**NP_001038024.1 (serine/threonine-protein phosphatase PP1-alpha catalytic subunit) in Sus scrofa**

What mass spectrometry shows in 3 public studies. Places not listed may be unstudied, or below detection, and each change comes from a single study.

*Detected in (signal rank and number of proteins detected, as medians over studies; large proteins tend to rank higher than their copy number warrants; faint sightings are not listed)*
* muscle satellite cells  rank 500 of 2700 (1 study)
* heart  rank 1200 of 1700 (1 study)
* skeletal muscle  rank 1400 of 2100 (1 study)